== Bos taurus SARAF (Store-operated calcium entry-associated regulatory factor) ==

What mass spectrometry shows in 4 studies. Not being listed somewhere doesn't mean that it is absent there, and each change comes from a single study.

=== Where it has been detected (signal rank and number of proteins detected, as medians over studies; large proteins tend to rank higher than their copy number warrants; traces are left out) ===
granulosa cells — rank 1600 of 4100 (1 study)
sperm — rank 1600 of 2500 (1 study)
testis — rank 3000 of 4400 (1 study)
myoblasts — rank 3300 of 4800 (1 study)